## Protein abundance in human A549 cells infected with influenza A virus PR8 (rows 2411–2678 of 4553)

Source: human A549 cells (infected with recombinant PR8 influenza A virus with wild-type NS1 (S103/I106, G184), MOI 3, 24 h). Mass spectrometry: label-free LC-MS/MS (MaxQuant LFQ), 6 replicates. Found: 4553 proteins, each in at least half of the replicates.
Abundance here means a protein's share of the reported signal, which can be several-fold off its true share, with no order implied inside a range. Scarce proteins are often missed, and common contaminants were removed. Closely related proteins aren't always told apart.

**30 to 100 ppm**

| Gene | Description |
| --- | --- |
| AAAS | Aladin |
| ABCC3 | ATP-binding cassette sub-family C member 3 |
| ACSL4 | Long-chain-fatty-acid--CoA ligase 4 |
| ACY1 | Aminoacylase-1 |
| AFG2A | ATPase family gene 2 protein homolog A |
| AGO2 | Protein argonaute-2 |
| AKAP13 | A-kinase anchor protein 13 |
| AKAP8 | A-kinase anchor protein 8 |
| ALDH1A3 | Retinaldehyde dehydrogenase 3 |
| ALDH3B1 | Aldehyde dehydrogenase family 3 member B1 |
| ALDH5A1 | Succinate-semialdehyde dehydrogenase, mitochondrial |
| ALG2 | Alpha-1,3/1,6-mannosyltransferase ALG2 |
| ALG5 | Dolichyl-phosphate beta-glucosyltransferase |
| ANKHD1 | Ankyrin repeat and KH domain-containing protein 1 |
| ARFGAP2 | ADP-ribosylation factor GTPase-activating protein 2 |
| ARFGEF2 | Brefeldin A-inhibited guanine nucleotide-exchange protein 2 |
| ARID1A | AT-rich interactive domain-containing protein 1A |
| ARIH1 | E3 ubiquitin-protein ligase ARIH1 |
| ARL2 | ADP-ribosylation factor-like protein 2 |
| ARRB2 | Beta-arrestin-2 |
| ASAH1 | Acid ceramidase |
| ATG3 | Ubiquitin-like-conjugating enzyme ATG3 |
| ATG4B | Cysteine protease ATG4B |
| ATP2B3 | Plasma membrane calcium-transporting ATPase 3 |
| ATP6V1G1 | V-type proton ATPase subunit G 1 |
| ATP6V1H | V-type proton ATPase subunit H |
| BSG | Basigin |
| CARMIL1 | F-actin-uncapping protein LRRC16A |
| CARS2 | Probable cysteine--tRNA ligase, mitochondrial |
| CBFB | Core-binding factor subunit beta |
| CCS | Copper chaperone for superoxide dismutase |
| CD2BP2 | CD2 antigen cytoplasmic tail-binding protein 2 |
| CD47 | Leukocyte surface antigen CD47 |
| CDC23 | Cell division cycle protein 23 homolog |
| CDH1 | Cadherin-1 |
| CHLSN | Protein cholesin |
| CHMP1A | Charged multivesicular body protein 1a |
| CIAO2B | Cytosolic iron-sulfur assembly component 2B |
| CIP2A | Protein CIP2A |
| CNOT9 | CCR4-NOT transcription complex subunit 9 |
| COPS7B | COP9 signalosome complex subunit 7b |
| CORO7 | Coronin-7 |
| CSRP2 | Cysteine and glycine-rich protein 2 |
| CTPS2 | CTP synthase 2 |
| CUX1 | Homeobox protein cut-like 1 |
| CWF19L1 | CWF19-like protein 1 |
| CYP24A1 | 1,25-dihydroxyvitamin D(3) 24-hydroxylase, mitochondrial |
| DCTD | Deoxycytidylate deaminase |
| DCUN1D1 | DCN1-like protein 1 |
| DECR2 | Peroxisomal 2,4-dienoyl-CoA reductase [(3E)-enoyl-CoA-producing] |
| DHX16 | Pre-mRNA-splicing factor ATP-dependent RNA helicase DHX16 |
| DIS3L2 | DIS3-like exonuclease 2 |
| DNAAF10 | Dynein axonemal assembly factor 10 |
| DTX3L | E3 ubiquitin-protein ligase DTX3L |
| EARS2 | Nondiscriminating glutamyl-tRNA synthetase EARS2, mitochondrial |
| EBP | 3-beta-hydroxysteroid-Delta(8),Delta(7)-isomerase |
| EED | Polycomb protein EED |
| EIF2D | Eukaryotic translation initiation factor 2D |
| EXOSC4 | Exosome complex component RRP41 |
| EXOSC6 | Exosome complex component MTR3 |
| EXOSC9 | Exosome complex component RRP45 |
| FHL2 | Four and a half LIM domains protein 2 |
| FKBP11 | Peptidyl-prolyl cis-trans isomerase FKBP11 |
| FKBP8 | Peptidyl-prolyl cis-trans isomerase FKBP8 |
| FUNDC2 | FUN14 domain-containing protein 2 |
| FXR2 | RNA-binding protein FXR2 |
| GABARAPL2 | Gamma-aminobutyric acid receptor-associated protein-like 2 |
| GALNT1 | Polypeptide N-acetylgalactosaminyltransferase 1 |
| GOLIM4 | Golgi integral membrane protein 4 |
| GPD1L | Glycerol-3-phosphate dehydrogenase 1-like protein |
| GRIPAP1 | GRIP1-associated protein 1 |
| GSTZ1 | Maleylacetoacetate isomerase |
| GTF3C3 | General transcription factor 3C polypeptide 3 |
| GTPBP10 | GTP-binding protein 10 |
| GULP1 | PTB domain-containing engulfment adapter protein 1 |
| HACD2 | Very-long-chain (3R)-3-hydroxyacyl-CoA dehydratase 2 |
| HEBP2 | Heme-binding protein 2 |
| HECTD1 | E3 ubiquitin-protein ligase HECTD1 |
| HLTF | Helicase-like transcription factor |
| HYPK | Huntingtin-interacting protein K |
| IFI35 | Interferon-induced 35 kDa protein |
| IGF2BP2 | Insulin-like growth factor 2 mRNA-binding protein 2 |
| IQGAP2 | Ras GTPase-activating-like protein IQGAP2 |
| KDM2A | Lysine-specific demethylase 2A |
| KPNA1 | Importin subunit alpha-5 |
| L2HGDH | L-2-hydroxyglutarate dehydrogenase, mitochondrial |
| LAMTOR1 | Ragulator complex protein LAMTOR1 |
| LEMD2 | LEM domain-containing protein 2 |
| LEO1 | RNA polymerase-associated protein LEO1 |
| LIMCH1 | LIM and calponin homology domains-containing protein 1 |
| LPCAT1 | Lysophosphatidylcholine acyltransferase 1 |
| LSG1 | Large subunit GTPase 1 homolog |
| MAK16 | Protein MAK16 homolog |
| MAP1S | Microtubule-associated protein 1S |
| MAPK3 | Mitogen-activated protein kinase 3 |
| MCFD2 | Multiple coagulation factor deficiency protein 2 |
| MCU | Calcium uniporter protein, mitochondrial |
| MEPCE | 7SK snRNA methylphosphate capping enzyme |
| MFF | Mitochondrial fission factor |
| MIA2 | Melanoma inhibitory activity protein 2 |
| MPDU1 | Mannose-P-dolichol utilization defect 1 protein |
| MPZL1 | Myelin protein zero-like protein 1 |
| MRPL10 | Large ribosomal subunit protein uL10m |
| MRPL38 | Large ribosomal subunit protein mL38 |
| MRPL48 | Large ribosomal subunit protein mL48 |
| MRPL53 | Large ribosomal subunit protein mL53 |
| MRPL58 | Large ribosomal subunit protein mL62 |
| MRPL9 | Large ribosomal subunit protein bL9m |
| MRPS17 | Small ribosomal subunit protein uS17m |
| MTCL1 | Microtubule cross-linking factor 1 |
| MYO5A | Unconventional myosin-Va |
| NCOA7 | Nuclear receptor coactivator 7 |
| NDRG1 | Protein NDRG1 |
| NDUFA11 | NADH dehydrogenase [ubiquinone] 1 alpha subcomplex subunit 11 |
| NGDN | Neuroguidin |
| NME3 | Nucleoside diphosphate kinase 3 |
| NOL10 | Nucleolar protein 10 |
| NSDHL | Sterol-4-alpha-carboxylate 3-dehydrogenase, decarboxylating |
| NT5C | 5'(3')-deoxyribonucleotidase, cytosolic type |
| NT5E | 5'-nucleotidase |
| P3H1 | Prolyl 3-hydroxylase 1 |
| PAAF1 | Proteasomal ATPase-associated factor 1 |
| PDCL3 | Phosducin-like protein 3 |
| PECR | Peroxisomal trans-2-enoyl-CoA reductase |
| PFKFB3 | 6-phosphofructo-2-kinase/fructose-2,6-bisphosphatase 3 |
| PHF6 | PHD finger protein 6 |
| PKN2 | Serine/threonine-protein kinase N2 |
| PM20D2 | Xaa-Arg dipeptidase |
| PPIE | Peptidyl-prolyl cis-trans isomerase E |
| PPIH | Peptidyl-prolyl cis-trans isomerase H |
| PPM1F | Protein phosphatase 1F |
| PPWD1 | Peptidylprolyl isomerase domain and WD repeat-containing protein 1 |
| PRIM1 | DNA primase small subunit |
| PRKRA | Interferon-inducible double-stranded RNA-dependent protein kinase activator A |
| PSMB8 | Proteasome subunit beta type-8 |
| PTPN23 | Tyrosine-protein phosphatase non-receptor type 23 |
| PTPRJ | Receptor-type tyrosine-protein phosphatase eta |
| RAB32 | Ras-related protein Rab-32 |
| RBM26 | RNA-binding protein 26 |
| RGS10 | Regulator of G-protein signaling 10 |
| RTF1 | RNA polymerase-associated protein RTF1 homolog |
| SCYL2 | SCY1-like protein 2 |
| SDSL | Serine dehydratase-like |
| SEC11A | Signal peptidase complex catalytic subunit SEC11A |
| SEL1L | Protein sel-1 homolog 1 |
| SH3GLB1 | Endophilin-B1 |
| SKIC2 | Superkiller complex protein 2 |
| SLC25A12 | Electrogenic aspartate/glutamate antiporter SLC25A12, mitochondrial |
| SLC39A7 | Zinc transporter SLC39A7 |
| SLC4A2 | Anion exchange protein 2 |
| SNRPC | U1 small nuclear ribonucleoprotein C |
| SNX27 | Sorting nexin-27 |
| SPAG7 | Sperm-associated antigen 7 |
| SPECC1 | Cytospin-B |
| STAM2 | Signal transducing adapter molecule 2 |
| STAT6 | Signal transducer and activator of transcription 6 |
| STK39 | STE20/SPS1-related proline-alanine-rich protein kinase |
| STXBP3 | Syntaxin-binding protein 3 |
| TAP1 | Antigen peptide transporter 1 |
| THUMPD3 | tRNA (guanine(6)-N(2))-methyltransferase THUMP3 |
| TM9SF4 | Transmembrane 9 superfamily member 4 |
| TMEM41B | Transmembrane protein 41B |
| TMT1B | Thiol S-methyltransferase TMT1B |
| TPD52L1 | Tumor protein D53 |
| TRIM21 | E3 ubiquitin-protein ligase TRIM21 |
| TRIR | Telomerase RNA component interacting RNase |
| TYMP | Thymidine phosphorylase |
| UBL4A | Ubiquitin-like protein 4A |
| UBQLN4 | Ubiquilin-4 |
| UBR5 | E3 ubiquitin-protein ligase UBR5 |
| UROD | Uroporphyrinogen decarboxylase |
| VMA22 | Vacuolar ATPase assembly protein VMA22 |
| VPS33B | Vacuolar protein sorting-associated protein 33B |
| VPS36 | Vacuolar protein-sorting-associated protein 36 |
| WASHC2A | WASH complex subunit 2A |
| WIPF2 | WAS/WASL-interacting protein family member 2 |

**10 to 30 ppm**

| Gene name | Description |
| --- | --- |
| AAR2 | Protein AAR2 homolog |
| ABCB7 | Iron-sulfur clusters transporter ABCB7, mitochondrial |
| ABRAXAS2 | BRISC complex subunit Abraxas 2 |
| ACTR1B | Beta-centractin |
| ANO6 | Anoctamin-6 |
| APIP | Methylthioribulose-1-phosphate dehydratase |
| APPL1 | DCC-interacting protein 13-alpha |
| ARF6 | ADP-ribosylation factor 6 |
| ARHGAP12 | Rho GTPase-activating protein 12 |
| ARHGAP18 | Rho GTPase-activating protein 18 |
| ARHGAP26 | Rho GTPase-activating protein 26 |
| ARRB1 | Beta-arrestin-1 |
| ASPSCR1 | Tether containing UBX domain for GLUT4 |
| ATP6V0D1 | V-type proton ATPase subunit d 1 |
| ATP6V1D | V-type proton ATPase subunit D |
| ATP6V1F | V-type proton ATPase subunit F |
| BRD4 | Bromodomain-containing protein 4 |
| CCNT1 | Cyclin-T1 |
| CERS2 | Ceramide synthase 2 |
| CHMP1B | Charged multivesicular body protein 1b |
| CLIP2 | CAP-Gly domain-containing linker protein 2 |
| COX20 | Cytochrome c oxidase assembly protein COX20, mitochondrial |
| CPT2 | Carnitine O-palmitoyltransferase 2, mitochondrial |
| CTSA | Lysosomal protective protein |
| CUL5 | Cullin-5 |
| CYP51A1 | Lanosterol 14-alpha demethylase |
| DCK | Deoxycytidine kinase |
| DCPS | m7GpppX diphosphatase |
| DDAH1 | N(G),N(G)-dimethylarginine dimethylaminohydrolase 1 |
| DHX37 | Probable ATP-dependent RNA helicase DHX37 |
| DOCK10 | Dedicator of cytokinesis protein 10 |
| DYNLL1 | Dynein light chain 1, cytoplasmic |
| ELMO1 | Engulfment and cell motility protein 1 |
| ERAL1 | GTPase Era, mitochondrial |
| ERGIC3 | Endoplasmic reticulum-Golgi intermediate compartment protein 3 |
| EXOC8 | Exocyst complex component 8 |
| EXOSC1 | Exosome complex component CSL4 |
| EXOSC5 | Exosome complex component RRP46 |
| FAF1 | FAS-associated factor 1 |
| GINS4 | DNA replication complex GINS protein SLD5 |
| GOLGA5 | Golgin subfamily A member 5 |
| HEXA | Beta-hexosaminidase subunit alpha |
| HIGD1A | HIG1 domain family member 1A, mitochondrial |
| KNOP1 | Lysine-rich nucleolar protein 1 |
| LRRC40 | Leucine-rich repeat-containing protein 40 |
| MAP3K20 | Mitogen-activated protein kinase kinase kinase 20 |
| MAP7D1 | MAP7 domain-containing protein 1 |
| MIA3 | Transport and Golgi organization protein 1 homolog |
| MMGT1 | ER membrane protein complex subunit 5 |
| MPI | Mannose-6-phosphate isomerase |
| MRPL22 | Large ribosomal subunit protein uL22m |
| MRPS14 | Small ribosomal subunit protein uS14m |
| NAA35 | N-alpha-acetyltransferase 35, NatC auxiliary subunit |
| NDUFS6 | NADH dehydrogenase [ubiquinone] iron-sulfur protein 6, mitochondrial |
| NF2 | Merlin |
| NHERF2 | Na(+)/H(+) exchange regulatory cofactor NHE-RF2 |
| NOL9 | Polynucleotide 5'-hydroxyl-kinase NOL9 |
| NPEPL1 | Probable aminopeptidase NPEPL1 |
| NUB1 | NEDD8 ultimate buster 1 |
| NUDT19 | Acyl-coenzyme A diphosphatase NUDT19 |
| NUP58 | Nucleoporin p58/p45 |
| OVCA2 | Esterase OVCA2 |
| PCF11 | Pre-mRNA cleavage complex 2 protein Pcf11 |
| PDE4D | 3',5'-cyclic-AMP phosphodiesterase 4D |
| PHKB | Phosphorylase b kinase regulatory subunit beta |
| POLR1G | DNA-directed RNA polymerase I subunit RPA34 |
| PUM1 | Pumilio homolog 1 |
| RABGAP1 | Rab GTPase-activating protein 1 |
| RABL6 | Rab-like protein 6 |
| RBM38/RBM24 | RNA-binding protein 38 |
| RBM42 | RNA-binding protein 42 |
| RFK | Riboflavin kinase |
| RHPN2 | Rhophilin-2 |
| RPL26L1 | Ribosomal protein uL24-like |
| SMC5 | Structural maintenance of chromosomes protein 5 |
| SNTB2 | Beta-2-syntrophin |
| SNX9 | Sorting nexin-9 |
| SPRYD4 | SPRY domain-containing protein 4 |
| SRP19 | Signal recognition particle 19 kDa protein |
| STK4 | Serine/threonine-protein kinase 4 |
| SUPV3L1 | ATP-dependent RNA helicase SUPV3L1, mitochondrial |
| SURF6 | Surfeit locus protein 6 |
| SYNPO | Synaptopodin |
| TBC1D15 | TBC1 domain family member 15 |
| TERF2IP | Telomeric repeat-binding factor 2-interacting protein 1 |
| TMEM14C | Transmembrane protein 14C |
| TOMM7 | Mitochondrial import receptor subunit TOM7 homolog |
| TRRAP | Transformation/transcription domain-associated protein |
| TSG101 | Tumor susceptibility gene 101 protein |
| TTC27 | Tetratricopeptide repeat protein 27 |
| VPS45 | Vacuolar protein sorting-associated protein 45 |
| WTAP | Pre-mRNA-splicing regulator WTAP |